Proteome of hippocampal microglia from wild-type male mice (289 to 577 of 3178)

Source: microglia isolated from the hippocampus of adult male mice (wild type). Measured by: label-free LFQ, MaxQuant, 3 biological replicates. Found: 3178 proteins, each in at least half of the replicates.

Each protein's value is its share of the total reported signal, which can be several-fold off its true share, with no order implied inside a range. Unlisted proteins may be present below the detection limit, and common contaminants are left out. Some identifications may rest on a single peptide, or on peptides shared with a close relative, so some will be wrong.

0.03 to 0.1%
Abhd12 (Lysophosphatidylserine lipase ABHD12)
Acadm (Medium-chain specific acyl-CoA dehydrogenase, mitochondrial)
Acadvl (Very long-chain specific acyl-CoA dehydrogenase, mitochondrial)
Acat1 (Acetyl-CoA acetyltransferase, mitochondrial)
Acly (ATP-citrate synthase)
Aco1 (Cytoplasmic aconitate hydratase)
Adh5 (Alcohol dehydrogenase class-3)
Ahcyl2 (Putative adenosylhomocysteinase 3)
Aif1 (Allograft inflammatory factor 1)
Aifm1 (Apoptosis-inducing factor 1, mitochondrial)
Ak3 (GTP:AMP phosphotransferase AK3, mitochondrial)
Akr1b10 (aldose reductase)
Aldh9a1 (4-trimethylaminobutyraldehyde dehydrogenase)
Anp32b (Acidic leucine-rich nuclear phosphoprotein 32 family member B)
Anp32e (Acidic leucine-rich nuclear phosphoprotein 32 family member E)
Anxa2 (Annexin A2)
Anxa4 (Annexin A4)
Anxa7 (Annexin A7)
Ap2a1 (AP-2 complex subunit alpha-1)
Ap2m1 (AP-2 complex subunit mu)
Apex1 (DNA repair nuclease/redox regulator APEX1)
Api5 (Apoptosis inhibitor 5)
Arpc1b (Actin-related protein 2/3 complex subunit 1B)
Arpc3 (Actin-related protein 2/3 complex subunit 3)
Arpc4 (Actin-related protein 2/3 complex subunit 4)
Atic (Bifunctional purine biosynthesis protein ATIC)
Atp5f1c (ATP synthase F(1) complex subunit gamma, mitochondrial)
Atp5f1d (ATP synthase F(1) complex subunit delta, mitochondrial)
Atp5pb (ATP synthase peripheral stalk subunit b, mitochondrial)
Atp5pf (ATP synthase peripheral stalk subunit F6, mitochondrial)
Atp5po (ATP synthase peripheral stalk subunit OSCP, mitochondrial)
Atp6v0d1 (V-type proton ATPase subunit d 1)
Atp6v1a (V-type proton ATPase catalytic subunit A)
Atp6v1b2 (V-type proton ATPase subunit B, brain isoform)
Bin2 (Bridging integrator 2)
Bphl (Serine hydrolase BPHL)
Bpnt1 (3'(2'),5'-bisphosphate nucleotidase 1)
C1qbp (Complement component 1 Q subcomponent-binding protein, mitochondrial)
Cab39l (Calcium-binding protein 39-like)
Cand1 (Cullin-associated NEDD8-dissociated protein 1)
Capg (Macrophage-capping protein)
Capza1 (F-actin-capping protein subunit alpha-1)
Cat (Catalase)
Cavin1 (Caveolae-associated protein 1)
Cbr1 (Carbonyl reductase [NADPH] 1)
Cbx3 (Chromobox protein homolog 3)
Cct3 (T-complex protein 1 subunit gamma)
Cct7 (T-complex protein 1 subunit eta)
Cct8 (T-complex protein 1 subunit theta)
Cdc42 (Cell division control protein 42 homolog)
Celf2 (CUGBP Elav-like family member 2)
Chd4 (Chromodomain-helicase-DNA-binding protein 4)
Comt (Catechol O-methyltransferase)
Copa (Coatomer subunit alpha)
Copb2 (Coatomer subunit beta')
Cops4 (COP9 signalosome complex subunit 4)
Cpq (Carboxypeptidase Q)
Cpt2 (Carnitine O-palmitoyltransferase 2, mitochondrial)
Cse1l (Exportin-2)
Cst3 (Cystatin-C)
Ctnna1 (Catenin alpha-1)
Ctsa (Lysosomal protective protein)
Ctsh (Pro-cathepsin H)
Cyc1 (Cytochrome c1, heme protein, mitochondrial)
Dbt (Lipoamide acyltransferase component of branched-chain alpha-keto acid dehydrogenase complex, mitochondrial)
Dcps (m7GpppX diphosphatase)
Dctn1 (Dynactin subunit 1)
Ddost (Dolichyl-diphosphooligosaccharide--protein glycosyltransferase 48 kDa subunit)
Ddt (D-dopachrome decarboxylase)
Ddx1 (ATP-dependent RNA helicase DDX1)
Ddx17 (Probable ATP-dependent RNA helicase DDX17)
Ddx3x/D1Pas1 (ATP-dependent RNA helicase DDX3X)
Decr1 (2,4-dienoyl-CoA reductase [(3E)-enoyl-CoA-producing], mitochondrial)
Dhx15 (ATP-dependent RNA helicase DHX15)
Dlat (Dihydrolipoyllysine-residue acetyltransferase component of pyruvate dehydrogenase complex, mitochondrial)
Dld (Dihydrolipoyl dehydrogenase, mitochondrial)
Dnajc3 (DnaJ homolog subfamily C member 3)
Dnm2 (Dynamin-2)
Dpp7 (Dipeptidyl peptidase 2)
Eci1 (Enoyl-CoA delta isomerase 1, mitochondrial)
Eea1 (Early endosome antigen 1)
Eef1b (Elongation factor 1-beta)
Eef1g (Elongation factor 1-gamma)
Eftud2 (116 kDa U5 small nuclear ribonucleoprotein component)
Ehd4 (EH domain-containing protein 4)
Eif2s1 (Eukaryotic translation initiation factor 2 subunit 1)
Eif2s3x (Eukaryotic translation initiation factor 2 subunit 3, X-linked)
Eif3b (Eukaryotic translation initiation factor 3 subunit B)
Eif4a3 (Eukaryotic initiation factor 4A-III)
Eif5a (Eukaryotic translation initiation factor 5A-1)
Epb41l2 (Band 4.1-like protein 2)
Ephx1 (Epoxide hydrolase 1)
Eprs1 (Bifunctional glutamate/proline--tRNA ligase)
Erh (Enhancer of rudimentary homolog)
Erlin2 (Erlin-2)
Erp44 (Endoplasmic reticulum resident protein 44)
Etfb (Electron transfer flavoprotein subunit beta)
Etfdh (Electron transfer flavoprotein-ubiquinone oxidoreductase, mitochondrial)
Ewsr1 (RNA-binding protein EWS)
Fermt3 (Fermitin family homolog 3)
Fh (Fumarate hydratase, mitochondrial)
Fkbp2 (Peptidyl-prolyl cis-trans isomerase FKBP2)
Fubp1 (Far upstream element-binding protein 1)
Glod4 (Glyoxalase domain-containing protein 4)
Glrx3 (Glutaredoxin-3)
Gm20425
Gnb1 (Guanine nucleotide-binding protein G(I)/G(S)/G(T) subunit beta-1)
Gns (N-acetylglucosamine-6-sulfatase)
Gpd2 (Glycerol-3-phosphate dehydrogenase, mitochondrial)
Gsn (Gelsolin)
Gsta4 (Glutathione S-transferase A4)
Hdgf (Hepatoma-derived growth factor)
Hexa (Beta-hexosaminidase subunit alpha)
Hibadh (3-hydroxyisobutyrate dehydrogenase, mitochondrial)
Hk2 (Hexokinase-2)
Hk3 (Hexokinase-3)
Hnrnpa0 (Heterogeneous nuclear ribonucleoprotein A0)
Hnrnpab (Heterogeneous nuclear ribonucleoprotein A/B)
Hnrnph2 (Heterogeneous nuclear ribonucleoprotein H2)
Hnrnpll (Heterogeneous nuclear ribonucleoprotein L-like)
Hnrnpul1 (Heterogeneous nuclear ribonucleoprotein U-like protein 1)
Hp1bp3 (Heterochromatin protein 1-binding protein 3)
Hsd17b10 (3-hydroxyacyl-CoA dehydrogenase type-2)
Idh1 (Isocitrate dehydrogenase [NADP] cytoplasmic)
Idh3b (Isocitrate dehydrogenase)
Idh3g (Isocitrate dehydrogenase [NAD] subunit gamma 1, mitochondrial)
Impa1 (Inositol monophosphatase 1)
Khdrbs1 (KH domain-containing, RNA-binding, signal transduction-associated protein 1)
Kif5b (Kinesin-1 heavy chain)
Kpna3 (Importin subunit alpha-4)
Kpna4 (Importin subunit alpha-3)
Lama2 (Laminin subunit alpha-2)
Lap3 (Cytosol aminopeptidase)
Lgals1 (Galectin-1)
Lpcat2 (Lysophosphatidylcholine acyltransferase 2)
Lrp1 (Prolow-density lipoprotein receptor-related protein 1)
Lrpprc (Leucine-rich PPR motif-containing protein, mitochondrial)
Lyn (Tyrosine-protein kinase Lyn)
Manf (Mesencephalic astrocyte-derived neurotrophic factor)
Maob (Amine oxidase [flavin-containing] B)
Mapk1 (Mitogen-activated protein kinase 1)
Mapk3 (Mitogen-activated protein kinase 3)
Mapre1 (Microtubule-associated protein RP/EB family member 1)
Marcks (Myristoylated alanine-rich C-kinase substrate)
Matr3 (Matrin-3)
Me2 (NAD-dependent malic enzyme, mitochondrial)
Mtco2 (Cytochrome c oxidase subunit 2)
Myh14 (Myosin-14)
Naca (Nascent polypeptide-associated complex subunit alpha, muscle-specific form)
Nars1 (Asparagine--tRNA ligase, cytoplasmic)
Nckap1l (Nck-associated protein 1-like)
Ndufa8 (NADH dehydrogenase [ubiquinone] 1 alpha subcomplex subunit 8)
Ndufa9 (NADH dehydrogenase [ubiquinone] 1 alpha subcomplex subunit 9, mitochondrial)
Ndufs2 (NADH dehydrogenase [ubiquinone] iron-sulfur protein 2, mitochondrial)
Ndufv1 (NADH dehydrogenase [ubiquinone] flavoprotein 1, mitochondrial)
Nid1 (Nidogen-1)
Nipsnap2 (Protein NipSnap homolog 2)
Nnt (NAD(P) transhydrogenase, mitochondrial)
Npc2 (NPC intracellular cholesterol transporter 2)
Npepps (Puromycin-sensitive aminopeptidase)
Npl (N-acetylneuraminate lyase)
Nucb1 (Nucleobindin-1)
Nutf2 (Nuclear transport factor 2)
Ostf1 (Osteoclast-stimulating factor 1)
Pa2g4 (Proliferation-associated protein 2G4)
Pacsin2 (Protein kinase C and casein kinase substrate in neurons protein 2)
Padi2 (Protein-arginine deiminase type-2)
Park7 (Parkinson disease protein 7 homolog)
Parp1 (Poly [ADP-ribose] polymerase 1)
Pcbp2 (Poly(rC) binding protein 2)
Pcca (Propionyl-CoA carboxylase alpha chain, mitochondrial)
Pccb (Propionyl-CoA carboxylase beta chain, mitochondrial)
Pdha1 (Pyruvate dehydrogenase E1 component subunit alpha, somatic form, mitochondrial)
Pdhb (Pyruvate dehydrogenase E1 component subunit beta, mitochondrial)
Pea15 (Astrocytic phosphoprotein PEA-15)
Phb2 (Prohibitin-2)
Phgdh (D-3-phosphoglycerate dehydrogenase)
Picalm (Phosphatidylinositol-binding clathrin assembly protein)
Plbd2 (Putative phospholipase B-like 2)
Plcg2 (1-phosphatidylinositol 4,5-bisphosphate phosphodiesterase gamma-2)
Pld3 (5'-3' exonuclease PLD3)
Pld4 (5'-3' exonuclease PLD4)
Pls3 (Plastin-3)
Pon3 (Serum paraoxonase/lactonase 3)
Ppp1r7 (Protein phosphatase 1 regulatory subunit 7)
Ppp1r9a (Protein phosphatase 1, regulatory subunit 9A)
Prdx4 (Peroxiredoxin-4)
Prdx6 (Peroxiredoxin-6)
Prkar2a (cAMP-dependent protein kinase type II-alpha regulatory subunit)
Prkcsh (Glucosidase 2 subunit beta)
Prmt1 (Protein arginine N-methyltransferase 1)
Prpf19 (Pre-mRNA-processing factor 19)
Prps2 (Ribose-phosphate pyrophosphokinase 2)
Psma1 (Proteasome subunit alpha type-1)
Psma2 (Proteasome subunit alpha type-2)
Psma3 (Proteasome subunit alpha type-3)
Psma4 (Proteasome subunit alpha type-4)
Psma6 (Proteasome subunit alpha type-6)
Psma7 (Proteasome subunit alpha type-7)
Psmb1 (Proteasome subunit beta type-1)
Psmb3 (Proteasome subunit beta type-3)
Psmb4 (Proteasome subunit beta type-4)
Psmd2 (26S proteasome non-ATPase regulatory subunit 2)
Ptges3 (Prostaglandin E synthase 3)
Ptgr3 (Prostaglandin reductase-3)
Ptpn6 (Tyrosine-protein phosphatase non-receptor type 6)
Q91V76 (Ester hydrolase C11orf54 homolog)
Qdpr (Dihydropteridine reductase)
Qki (KH domain-containing RNA-binding protein QKI)
Rab2a (Ras-related protein Rab-2A)
Rab5c (Ras-related protein Rab-5C)
Rab6b (Ras-related protein Rab-6B)
Rac1 (Ras-related C3 botulinum toxin substrate 1)
Rack1 (Small ribosomal subunit protein RACK1)
Raly (RNA-binding protein Raly)
Ran (GTP-binding nuclear protein Ran)
Rbmxl1 (RNA binding motif protein, X-linked-like-1)
Rbp1 (Retinol-binding protein 1)
Rcc2 (Protein RCC2)
Rpl30 (Large ribosomal subunit protein eL30)
Rpl6 (Large ribosomal subunit protein eL6)
Rpl7 (Large ribosomal subunit protein uL30)
Rplp0 (Large ribosomal subunit protein uL10)
Rplp2 (Large ribosomal subunit protein P2)
Rpn2 (Dolichyl-diphosphooligosaccharide--protein glycosyltransferase subunit 2)
Rps13 (Small ribosomal subunit protein uS15)
Rps3 (Small ribosomal subunit protein uS3)
Rps4x (Small ribosomal subunit protein eS4)
Rps6ka1 (Ribosomal protein S6 kinase alpha-1)
Rsu1 (Ras suppressor protein 1)
Rtcb (RNA-splicing ligase RtcB homolog)
RTRAF (RNA transcription, translation and transport factor protein)
S100a1 (Protein S100-A1)
S100a9 (Protein S100-A9)
Samhd1 (Deoxynucleoside triphosphate triphosphohydrolase SAMHD1)
Sdhb (Succinate dehydrogenase [ubiquinone] iron-sulfur subunit, mitochondrial)
Sec31a (Protein transport protein Sec31A)
Sephs1 (Selenide, water dikinase 1)
Sf3a1 (Splicing factor 3A subunit 1)
Sh3bgrl3 (SH3 domain-binding glutamic acid-rich-like protein 3)
Slc25a12 (Electrogenic aspartate/glutamate antiporter SLC25A12, mitochondrial)
Slc25a3 (Solute carrier family 25 member 3)
Slc25a5 (ADP/ATP translocase 2)
Slc3a2 (Amino acid transporter heavy chain SLC3A2)
Slc4a2 (Anion exchange protein 2)
Smarcc2 (SWI/SNF complex subunit SMARCC2)
Smc3 (Structural maintenance of chromosomes protein 3)
Snrnp200 (U5 small nuclear ribonucleoprotein 200 kDa helicase)
Snrpd1 (Small nuclear ribonucleoprotein Sm D1)
Snrpd3 (Small nuclear ribonucleoprotein Sm D3)
Snx2 (Sorting nexin-2)
Snx5 (Sorting nexin-5)
Sod2 (Superoxide dismutase [Mn], mitochondrial)
Spr (Sepiapterin reductase)
Sqor (Sulfide:quinone oxidoreductase, mitochondrial)
Sri (Sorcin)
Srsf1 (Serine/arginine-rich splicing factor 1)
Srsf2 (Serine/arginine-rich splicing factor 2)
Ssb (Lupus La protein homolog)
Stk39 (STE20/SPS1-related proline-alanine-rich protein kinase)
Stx7 (Syntaxin-7)
Sub1 (Activated RNA polymerase II transcriptional coactivator p15)
Sucla2 (Succinate--CoA ligase [ADP-forming] subunit beta, mitochondrial)
Supt16h (FACT complex subunit SPT16)
Syncrip (Heterogeneous nuclear ribonucleoprotein Q)
Tagln (Transgelin)
Tagln2 (Transgelin-2)
Tgm2 (Protein-glutamine gamma-glutamyltransferase 2)
Tjp1 (Tight junction protein 1)
Tkt (Transketolase)
Tmpo (Lamina-associated polypeptide 2, isoforms alpha/zeta)
Tpm1 (Tropomyosin 1, alpha)
Trim28 (Transcription intermediary factor 1-beta)
Tufm (Elongation factor Tu, mitochondrial)
Twf2 (Twinfilin-2)
Txn (Thioredoxin)
Uap1l1 (UDP-N-acetylhexosamine pyrophosphorylase-like protein 1)
Ube2i (SUMO-conjugating enzyme UBC9)
Uqcrb (Cytochrome b-c1 complex subunit 7)
Uqcrh (Cytochrome b-c1 complex subunit 6, mitochondrial)
Uso1 (General vesicular transport factor p115)
Usp5 (Ubiquitin carboxyl-terminal hydrolase 5)
Usp7 (Ubiquitin carboxyl-terminal hydrolase 7)
Utrn (Utrophin)
Vapa (Vesicle-associated membrane protein-associated protein A)
Vars1 (Valine--tRNA ligase)
Vdac2 (Non-selective voltage-gated ion channel VDAC2)
Vps35 (Vacuolar protein sorting-associated protein 35)
Xpo1 (Exportin-1)